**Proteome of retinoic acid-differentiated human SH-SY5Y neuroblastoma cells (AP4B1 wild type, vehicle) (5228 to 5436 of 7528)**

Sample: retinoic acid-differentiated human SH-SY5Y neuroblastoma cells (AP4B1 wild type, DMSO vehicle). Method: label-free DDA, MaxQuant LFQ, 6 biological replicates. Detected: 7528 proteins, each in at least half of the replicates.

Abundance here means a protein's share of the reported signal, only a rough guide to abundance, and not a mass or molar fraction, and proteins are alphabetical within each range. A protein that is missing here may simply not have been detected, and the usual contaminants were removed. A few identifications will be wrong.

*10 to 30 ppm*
{"gene_name": "ABCA3", "accession": "Q99758", "protein_name": "Phospholipid-transporting ATPase ABCA3"}
{"gene_name": "ACTR6", "accession": "Q9GZN1", "protein_name": "Actin-related protein 6"}
{"gene_name": "ANAPC5", "accession": "Q9UJX4", "protein_name": "Anaphase-promoting complex subunit 5"}
{"gene_name": "ANKIB1", "accession": "Q9P2G1", "protein_name": "Ankyrin repeat and IBR domain-containing protein 1"}
{"gene_name": "ARL6IP6", "accession": "Q8N6S5", "protein_name": "ADP-ribosylation factor-like protein 6-interacting protein 6"}
{"gene_name": "ATF7IP", "accession": "Q6VMQ6", "protein_name": "Activating transcription factor 7-interacting protein 1"}
{"gene_name": "ATG2B", "accession": "Q96BY7", "protein_name": "Autophagy-related protein 2 homolog B"}
{"gene_name": "ATP6AP2", "accession": "O75787", "protein_name": "Renin receptor"}
{"gene_name": "ATXN3", "accession": "P54252", "protein_name": "Ataxin-3"}
{"gene_name": "BANP", "accession": "Q8N9N5", "protein_name": "Protein BANP"}
{"gene_name": "BAZ1A", "accession": "Q9NRL2", "protein_name": "Bromodomain adjacent to zinc finger domain protein 1A"}
{"gene_name": "BCAS3", "accession": "Q9H6U6", "protein_name": "BCAS3 microtubule associated cell migration factor"}
{"gene_name": "BCL7A", "accession": "Q4VC05", "protein_name": "B-cell CLL/lymphoma 7 protein family member A"}
{"gene_name": "BEND5", "accession": "Q7L4P6", "protein_name": "BEN domain-containing protein 5"}
{"gene_name": "BRD2", "accession": "P25440", "protein_name": "Bromodomain-containing protein 2"}
{"gene_name": "CANT1", "accession": "Q8WVQ1", "protein_name": "Soluble calcium-activated nucleotidase 1"}
{"gene_name": "CASC3", "accession": "O15234", "protein_name": "Protein CASC3"}
{"gene_name": "CCND1", "accession": "P24385", "protein_name": "G1/S-specific cyclin-D1"}
{"gene_name": "CCNH", "accession": "P51946", "protein_name": "Cyclin-H"}
{"gene_name": "CCNY", "accession": "Q8ND76", "protein_name": "Cyclin-Y"}
{"gene_name": "CDK12", "accession": "Q9NYV4", "protein_name": "Cyclin-dependent kinase 12"}
{"gene_name": "CDR2L", "accession": "Q86X02", "protein_name": "Cerebellar degeneration-related protein 2-like"}
{"gene_name": "CENPC", "accession": "Q03188", "protein_name": "Centromere protein C"}
{"gene_name": "CEP250", "accession": "Q9BV73", "protein_name": "Centrosome-associated protein CEP250"}
{"gene_name": "CFAP36", "accession": "Q96G28", "protein_name": "Cilia- and flagella-associated protein 36"}
{"gene_name": "CHAF1A", "accession": "Q13111", "protein_name": "Chromatin assembly factor 1 subunit A"}
{"gene_name": "CHCHD5", "accession": "Q9BSY4", "protein_name": "Coiled-coil-helix-coiled-coil-helix domain-containing protein 5"}
{"gene_name": "CHMP2B", "accession": "Q9UQN3", "protein_name": "Charged multivesicular body protein 2b"}
{"gene_name": "CHRNA3", "accession": "P32297", "protein_name": "Neuronal acetylcholine receptor subunit alpha-3"}
{"gene_name": "CINP", "accession": "Q9BW66", "protein_name": "Cyclin-dependent kinase 2-interacting protein"}
{"gene_name": "CLK2", "accession": "P49760", "protein_name": "Dual specificity protein kinase CLK2"}
{"gene_name": "CLU", "accession": "P10909", "protein_name": "Clusterin"}
{"gene_name": "CMC2", "accession": "Q9NRP2", "protein_name": "COX assembly mitochondrial protein 2 homolog"}
{"gene_name": "CNKSR2", "accession": "Q8WXI2", "protein_name": "Connector enhancer of kinase suppressor of ras 2"}
{"gene_name": "CNTNAP1", "accession": "P78357", "protein_name": "Contactin-associated protein 1"}
{"gene_name": "COPRS", "accession": "Q9NQ92", "protein_name": "Coordinator of PRMT5 and differentiation stimulator"}
{"gene_name": "CPT1C", "accession": "Q8TCG5", "protein_name": "Palmitoyl thioesterase CPT1C"}
{"gene_name": "CRADD", "accession": "P78560", "protein_name": "Death domain-containing protein CRADD"}
{"gene_name": "CUSTOS", "accession": "Q96C57", "protein_name": "Protein CUSTOS"}
{"gene_name": "CWF19L2", "accession": "Q2TBE0", "protein_name": "CWF19-like protein 2"}
{"gene_name": "CXXC1", "accession": "Q9P0U4", "protein_name": "CXXC-type zinc finger protein 1"}
{"gene_name": "CYB5R4", "accession": "Q7L1T6", "protein_name": "Cytochrome b5 reductase 4"}
{"gene_name": "CYHR1", "accession": "Q6ZMK1", "protein_name": "Cysteine and histidine-rich protein 1"}
{"gene_name": "CYTH1", "accession": "Q15438", "protein_name": "Cytohesin-1"}
{"gene_name": "DDR2", "accession": "Q16832", "protein_name": "Discoidin domain-containing receptor 2"}
{"gene_name": "DDX55", "accession": "Q8NHQ9", "protein_name": "ATP-dependent RNA helicase DDX55"}
{"gene_name": "DENND4B", "accession": "O75064", "protein_name": "DENN domain-containing protein 4B"}
{"gene_name": "DHRS13", "accession": "Q6UX07", "protein_name": "Dehydrogenase/reductase SDR family member 13"}
{"gene_name": "DIS3L", "accession": "Q8TF46", "protein_name": "DIS3-like exonuclease 1"}
{"gene_name": "DLGAP5", "accession": "Q15398", "protein_name": "Disks large-associated protein 5"}
{"gene_name": "DOLPP1", "accession": "Q86YN1", "protein_name": "Dolichyldiphosphatase 1"}
{"gene_name": "DPH7", "accession": "Q9BTV6", "protein_name": "Diphthine methyltransferase"}
{"gene_name": "DUS1L", "accession": "Q6P1R4", "protein_name": "tRNA-dihydrouridine(16/17) synthase [NAD(P)(+)]-like"}
{"gene_name": "DZIP3", "accession": "Q86Y13", "protein_name": "E3 ubiquitin-protein ligase DZIP3"}
{"gene_name": "EAPP", "accession": "Q56P03", "protein_name": "E2F-associated phosphoprotein"}
{"gene_name": "ECT2", "accession": "Q9H8V3", "protein_name": "Protein ECT2"}
{"gene_name": "EDEM3", "accession": "Q9BZQ6", "protein_name": "ER degradation-enhancing alpha-mannosidase-like protein 3"}
{"gene_name": "EED", "accession": "O75530", "protein_name": "Polycomb protein EED"}
{"gene_name": "ELAPOR2", "accession": "A8MWY0", "protein_name": "Endosome/lysosome-associated apoptosis and autophagy regulator family member 2"}
{"gene_name": "FAM120C", "accession": "Q9NX05", "protein_name": "Constitutive coactivator of PPAR-gamma-like protein 2"}
{"gene_name": "FAM32A", "accession": "Q9Y421", "protein_name": "Protein FAM32A"}
{"gene_name": "FAR1", "accession": "Q8WVX9", "protein_name": "Fatty acyl-CoA reductase 1"}
{"gene_name": "FARS2", "accession": "O95363", "protein_name": "Phenylalanine--tRNA ligase, mitochondrial"}
{"gene_name": "FRMD6", "accession": "Q96NE9", "protein_name": "FERM domain-containing protein 6"}
{"gene_name": "GOLGA1", "accession": "Q92805", "protein_name": "Golgin subfamily A member 1"}
{"gene_name": "GOLGA7", "accession": "Q7Z5G4", "protein_name": "Golgin subfamily A member 7"}
{"gene_name": "GOLM1", "accession": "Q8NBJ4", "protein_name": "Golgi membrane protein 1"}
{"gene_name": "GSTA4", "accession": "O15217", "protein_name": "Glutathione S-transferase A4"}
{"gene_name": "GUCY1B1", "accession": "Q02153", "protein_name": "Guanylate cyclase soluble subunit beta-1"}
{"gene_name": "HDAC3", "accession": "O15379", "protein_name": "Histone deacetylase 3"}
{"gene_name": "IRF9", "accession": "Q00978", "protein_name": "Interferon regulatory factor 9"}
{"gene_name": "ITPK1", "accession": "Q13572", "protein_name": "Inositol-tetrakisphosphate 1-kinase"}
{"gene_name": "KIAA1191", "accession": "Q96A73", "protein_name": "Putative monooxygenase p33MONOX"}
{"gene_name": "KIN", "accession": "O60870", "protein_name": "DNA/RNA-binding protein KIN17"}
{"gene_name": "KLHDC4", "accession": "Q8TBB5", "protein_name": "Kelch domain-containing protein 4"}
{"gene_name": "KNSTRN", "accession": "Q9Y448", "protein_name": "Small kinetochore-associated protein"}
{"gene_name": "LACTB2", "accession": "Q53H82", "protein_name": "Endoribonuclease LACTB2"}
{"gene_name": "LNPEP", "accession": "Q9UIQ6", "protein_name": "Leucyl-cystinyl aminopeptidase"}
{"gene_name": "LRRC58", "accession": "Q96CX6", "protein_name": "Leucine-rich repeat-containing protein 58"}
{"gene_name": "MACO1", "accession": "Q8N5G2", "protein_name": "Macoilin"}
{"gene_name": "MAGEA10", "accession": "P43363", "protein_name": "Melanoma-associated antigen 10"}
{"gene_name": "MAP7", "accession": "Q14244", "protein_name": "Ensconsin"}
{"gene_name": "MAPK12", "accession": "P53778", "protein_name": "Mitogen-activated protein kinase 12"}
{"gene_name": "MBLAC2", "accession": "Q68D91", "protein_name": "Acyl-coenzyme A thioesterase MBLAC2"}
{"gene_name": "MDP1", "accession": "Q86V88", "protein_name": "Magnesium-dependent phosphatase 1"}
{"gene_name": "MED1", "accession": "Q15648", "protein_name": "Mediator of RNA polymerase II transcription subunit 1"}
{"gene_name": "MIOS", "accession": "Q9NXC5", "protein_name": "GATOR2 complex protein MIOS"}
{"gene_name": "MPDZ", "accession": "O75970", "protein_name": "Multiple PDZ domain protein"}
{"gene_name": "MRPL33", "accession": "O75394", "protein_name": "Large ribosomal subunit protein bL33m"}
{"gene_name": "MRPL34", "accession": "Q9BQ48", "protein_name": "Large ribosomal subunit protein bL34m"}
{"gene_name": "MRPL51", "accession": "Q4U2R6", "protein_name": "Large ribosomal subunit protein mL51"}
{"gene_name": "MTHFR", "accession": "P42898", "protein_name": "Methylenetetrahydrofolate reductase (NADPH)"}
{"gene_name": "MTMR14", "accession": "Q8NCE2", "protein_name": "Phosphatidylinositol-3,5-bisphosphate 3-phosphatase MTMR14"}
{"gene_name": "MTRES1", "accession": "Q9P0P8", "protein_name": "Mitochondrial transcription rescue factor 1"}
{"gene_name": "MTURN", "accession": "Q8N3F0", "protein_name": "Maturin"}
{"gene_name": "N4BP2", "accession": "Q86UW6", "protein_name": "NEDD4-binding protein 2"}
{"gene_name": "NCOA6", "accession": "Q14686", "protein_name": "Nuclear receptor coactivator 6"}
{"gene_name": "NEK3", "accession": "P51956", "protein_name": "Serine/threonine-protein kinase Nek3"}
{"gene_name": "NEPRO", "accession": "Q6NW34", "protein_name": "Nucleolus and neural progenitor protein"}
{"gene_name": "NME7", "accession": "Q9Y5B8", "protein_name": "Nucleoside diphosphate kinase homolog 7"}
{"gene_name": "NOA1", "accession": "Q8NC60", "protein_name": "Nitric oxide-associated protein 1"}
{"gene_name": "NOB1", "accession": "Q9ULX3", "protein_name": "RNA-binding protein NOB1"}
{"gene_name": "NOS1", "accession": "P29475", "protein_name": "Nitric oxide synthase 1"}
{"gene_name": "NSMCE4A", "accession": "Q9NXX6", "protein_name": "Non-structural maintenance of chromosomes element 4 homolog A"}
{"gene_name": "NTAQ1", "accession": "Q96HA8", "protein_name": "Protein N-terminal glutamine amidohydrolase"}
{"gene_name": "NUSAP1", "accession": "Q9BXS6", "protein_name": "Nucleolar and spindle-associated protein 1"}
{"gene_name": "ORMDL3", "accession": "Q8N138", "protein_name": "ORM1-like protein 3"}
{"gene_name": "OSBPL1A", "accession": "Q9BXW6", "protein_name": "Oxysterol-binding protein-related protein 1"}
{"gene_name": "OSTM1", "accession": "Q86WC4", "protein_name": "Osteopetrosis-associated transmembrane protein 1"}
{"gene_name": "PARVB", "accession": "Q9HBI1", "protein_name": "Beta-parvin"}
{"gene_name": "PATZ1", "accession": "Q9HBE1", "protein_name": "POZ-, AT hook-, and zinc finger-containing protein 1"}
{"gene_name": "PAX5", "accession": "Q02548", "protein_name": "Paired box protein Pax-5"}
{"gene_name": "PDE5A", "accession": "O76074", "protein_name": "cGMP-specific 3',5'-cyclic phosphodiesterase"}
{"gene_name": "PEG10", "accession": "Q86TG7", "protein_name": "Retrotransposon-derived protein PEG10"}
{"gene_name": "PFKFB2", "accession": "O60825", "protein_name": "6-phosphofructo-2-kinase/fructose-2,6-bisphosphatase 2"}
{"gene_name": "PIK3R1", "accession": "P27986", "protein_name": "Phosphatidylinositol 3-kinase regulatory subunit alpha"}
{"gene_name": "PLCD4", "accession": "Q9BRC7", "protein_name": "1-phosphatidylinositol 4,5-bisphosphate phosphodiesterase delta-4"}
{"gene_name": "PLPP6", "accession": "Q8IY26", "protein_name": "Polyisoprenoid diphosphate/phosphate phosphohydrolase PLPP6"}
{"gene_name": "PMF1", "accession": "Q6P1K2", "protein_name": "Polyamine-modulated factor 1"}
{"gene_name": "POLR2F", "accession": "P61218", "protein_name": "DNA-directed RNA polymerases I, II, and III subunit RPABC2"}
{"gene_name": "PPP1R13B", "accession": "Q96KQ4", "protein_name": "Apoptosis-stimulating of p53 protein 1"}
{"gene_name": "PRORP", "accession": "O15091", "protein_name": "Mitochondrial ribonuclease P catalytic subunit"}
{"gene_name": "PRR14L", "accession": "Q5THK1", "protein_name": "Protein PRR14L"}
{"gene_name": "PSEN2", "accession": "P49810", "protein_name": "Presenilin-2"}
{"gene_name": "PSMC3IP", "accession": "Q9P2W1", "protein_name": "Homologous-pairing protein 2 homolog"}
{"gene_name": "PTPN2", "accession": "P17706", "protein_name": "Tyrosine-protein phosphatase non-receptor type 2"}
{"gene_name": "PTPRS", "accession": "Q13332", "protein_name": "Receptor-type tyrosine-protein phosphatase S"}
{"gene_name": "PTS", "accession": "Q03393", "protein_name": "6-pyruvoyl tetrahydrobiopterin synthase"}
{"gene_name": "PUS3", "accession": "Q9BZE2", "protein_name": "tRNA pseudouridine(38/39) synthase"}
{"gene_name": "RAB30", "accession": "Q15771", "protein_name": "Ras-related protein Rab-30"}
{"gene_name": "RAPGEF1", "accession": "Q13905", "protein_name": "Rap guanine nucleotide exchange factor 1"}
{"gene_name": "RAPGEF6", "accession": "Q8TEU7", "protein_name": "Rap guanine nucleotide exchange factor 6"}
{"gene_name": "RARS2", "accession": "Q5T160", "protein_name": "Probable arginine--tRNA ligase, mitochondrial"}
{"gene_name": "RASSF2", "accession": "P50749", "protein_name": "Ras association domain-containing protein 2"}
{"gene_name": "RASSF8", "accession": "Q8NHQ8", "protein_name": "Ras association domain-containing protein 8"}
{"gene_name": "RAVER2", "accession": "Q9HCJ3", "protein_name": "Ribonucleoprotein PTB-binding 2"}
{"gene_name": "RBMS3", "accession": "Q6XE24", "protein_name": "RNA-binding motif, single-stranded-interacting protein 3"}
{"gene_name": "RCN3", "accession": "Q96D15", "protein_name": "Reticulocalbin-3"}
{"gene_name": "REEP1", "accession": "Q9H902", "protein_name": "Receptor expression-enhancing protein 1"}
{"gene_name": "REM2", "accession": "Q8IYK8", "protein_name": "GTP-binding protein REM 2"}
{"gene_name": "RIC8B", "accession": "Q9NVN3", "protein_name": "Chaperone Ric-8B"}
{"gene_name": "RIMS3", "accession": "Q9UJD0", "protein_name": "Regulating synaptic membrane exocytosis protein 3"}
{"gene_name": "RPS6KA1", "accession": "Q15418", "protein_name": "Ribosomal protein S6 kinase alpha-1"}
{"gene_name": "RTL8C/RTL8A", "accession": "A6ZKI3", "protein_name": "Retrotransposon Gag-like protein 8C"}
{"gene_name": "RTN4IP1", "accession": "Q8WWV3", "protein_name": "NAD(P)H oxidoreductase RTN4IP1, mitochondrial"}
{"gene_name": "RUFY2", "accession": "Q8WXA3", "protein_name": "RUN and FYVE domain-containing protein 2"}
{"gene_name": "RWDD4", "accession": "Q6NW29", "protein_name": "RWD domain-containing protein 4"}
{"gene_name": "SAP30L", "accession": "Q9HAJ7", "protein_name": "Histone deacetylase complex subunit SAP30L"}
{"gene_name": "SCAF11", "accession": "Q99590", "protein_name": "Protein SCAF11"}
{"gene_name": "SECISBP2", "accession": "Q96T21", "protein_name": "Selenocysteine insertion sequence-binding protein 2"}
{"gene_name": "SEMA3C", "accession": "Q99985", "protein_name": "Semaphorin-3C"}
{"gene_name": "SENP7", "accession": "Q9BQF6", "protein_name": "Sentrin-specific protease 7"}
{"gene_name": "SETX", "accession": "Q7Z333", "protein_name": "Probable helicase senataxin"}
{"gene_name": "SH2D3C", "accession": "Q8N5H7", "protein_name": "SH2 domain-containing protein 3C"}
{"gene_name": "SIRT6", "accession": "Q8N6T7", "protein_name": "NAD-dependent protein deacylase sirtuin-6"}
{"gene_name": "SKA1", "accession": "Q96BD8", "protein_name": "SKA complex subunit 1"}
{"gene_name": "SLC38A9", "accession": "Q8NBW4", "protein_name": "Neutral amino acid transporter 9"}
{"gene_name": "SNX24", "accession": "Q9Y343", "protein_name": "Sorting nexin-24"}
{"gene_name": "SP2", "accession": "Q02086", "protein_name": "Transcription factor Sp2"}
{"gene_name": "SPINDOC", "accession": "Q9BUA3", "protein_name": "Spindlin interactor and repressor of chromatin-binding protein"}
{"gene_name": "SPOUT1", "accession": "Q5T280", "protein_name": "28S rRNA (uridine-N(3))-methyltransferase"}
{"gene_name": "SPRY1", "accession": "O43609", "protein_name": "Protein sprouty homolog 1"}
{"gene_name": "SRCIN1", "accession": "Q9C0H9", "protein_name": "SRC kinase signaling inhibitor 1"}
{"gene_name": "SRSF8", "accession": "Q9BRL6", "protein_name": "Serine/arginine-rich splicing factor 8"}
{"gene_name": "STARD3NL", "accession": "O95772", "protein_name": "STARD3 N-terminal-like protein"}
{"gene_name": "STEEP1", "accession": "Q9H5V9", "protein_name": "STING ER exit protein"}
{"gene_name": "STX16", "accession": "O14662", "protein_name": "Syntaxin-16"}
{"gene_name": "SVBP", "accession": "Q8N300", "protein_name": "Small vasohibin-binding protein"}
{"gene_name": "TAB2", "accession": "Q9NYJ8", "protein_name": "TGF-beta-activated kinase 1 and MAP3K7-binding protein 2"}
{"gene_name": "TAF4", "accession": "O00268", "protein_name": "Transcription initiation factor TFIID subunit 4"}
{"gene_name": "TAF9B", "accession": "Q9HBM6", "protein_name": "Transcription initiation factor TFIID subunit 9B"}
{"gene_name": "TAMM41", "accession": "Q96BW9", "protein_name": "Phosphatidate cytidylyltransferase, mitochondrial"}
{"gene_name": "TANGO6", "accession": "Q9C0B7", "protein_name": "Transport and Golgi organization protein 6 homolog"}
{"gene_name": "TMEM179B", "accession": "Q7Z7N9", "protein_name": "Transmembrane protein 179B"}
{"gene_name": "TMEM201", "accession": "Q5SNT2", "protein_name": "Transmembrane protein 201"}
{"gene_name": "TNC", "accession": "P24821", "protein_name": "Tenascin"}
{"gene_name": "TONSL", "accession": "Q96HA7", "protein_name": "Tonsoku-like protein"}
{"gene_name": "TRAPPC1", "accession": "Q9Y5R8", "protein_name": "Trafficking protein particle complex subunit 1"}
{"gene_name": "TRIM16/TRIM16L", "accession": "O95361", "protein_name": "Tripartite motif-containing protein 16"}
{"gene_name": "TRMT61B", "accession": "Q9BVS5", "protein_name": "tRNA (adenine(58)-N(1))-methyltransferase, mitochondrial"}
{"gene_name": "TRMU", "accession": "O75648", "protein_name": "Mitochondrial tRNA-specific 2-thiouridylase 1"}
{"gene_name": "TRNAU1AP", "accession": "Q9NX07", "protein_name": "tRNA selenocysteine 1-associated protein 1"}
{"gene_name": "TTC13", "accession": "Q8NBP0", "protein_name": "Tetratricopeptide repeat protein 13"}
{"gene_name": "TTC17", "accession": "Q96AE7", "protein_name": "Tetratricopeptide repeat protein 17"}
{"gene_name": "TTC4", "accession": "O95801", "protein_name": "Tetratricopeptide repeat protein 4"}
{"gene_name": "TUT4", "accession": "Q5TAX3", "protein_name": "Terminal uridylyltransferase 4"}
{"gene_name": "TUT7", "accession": "Q5VYS8", "protein_name": "Terminal uridylyltransferase 7"}
{"gene_name": "UHRF2", "accession": "Q96PU4", "protein_name": "E3 ubiquitin-protein ligase UHRF2"}
{"gene_name": "UPF2", "accession": "Q9HAU5", "protein_name": "Regulator of nonsense transcripts 2"}
{"gene_name": "USF2", "accession": "Q15853", "protein_name": "Upstream stimulatory factor 2"}
{"gene_name": "USP38", "accession": "Q8NB14", "protein_name": "Ubiquitin carboxyl-terminal hydrolase 38"}
{"gene_name": "UTP25", "accession": "Q68CQ4", "protein_name": "U3 small nucleolar RNA-associated protein 25 homolog"}
{"gene_name": "UXS1", "accession": "Q8NBZ7", "protein_name": "UDP-glucuronic acid decarboxylase 1"}
{"gene_name": "VMA22", "accession": "Q96NT0", "protein_name": "Vacuolar ATPase assembly protein VMA22"}
{"gene_name": "WDFY3", "accession": "Q8IZQ1", "protein_name": "WD repeat and FYVE domain-containing protein 3"}
{"gene_name": "WDR35", "accession": "Q9P2L0", "protein_name": "WD repeat-containing protein 35"}
{"gene_name": "WDR7", "accession": "Q9Y4E6", "protein_name": "WD repeat-containing protein 7"}
{"gene_name": "WNK2", "accession": "Q9Y3S1", "protein_name": "Serine/threonine-protein kinase WNK2"}
{"gene_name": "YJU2", "accession": "Q9BW85", "protein_name": "Splicing factor YJU2"}
{"gene_name": "ZBED1", "accession": "O96006", "protein_name": "E3 SUMO-protein ligase ZBED1"}
{"gene_name": "ZCCHC17", "accession": "Q9NP64", "protein_name": "Zinc finger CCHC domain-containing protein 17"}
{"gene_name": "ZFAND1", "accession": "Q8TCF1", "protein_name": "AN1-type zinc finger protein 1"}
{"gene_name": "ZFP3", "accession": "Q96NJ6", "protein_name": "Zinc finger protein 3 homolog"}
{"gene_name": "ZFP36L2", "accession": "P47974", "protein_name": "mRNA decay activator protein ZFP36L2"}
{"gene_name": "ZNF148", "accession": "Q9UQR1", "protein_name": "Zinc finger protein 148"}
{"gene_name": "ZNF512B", "accession": "Q96KM6", "protein_name": "Zinc finger protein 512B"}
{"gene_name": "ZNF644", "accession": "Q9H582", "protein_name": "Zinc finger protein 644"}
{"gene_name": "ZNF830", "accession": "Q96NB3", "protein_name": "Zinc finger protein 830"}
{"gene_name": "ZNRF2", "accession": "Q8NHG8", "protein_name": "E3 ubiquitin-protein ligase ZNRF2"}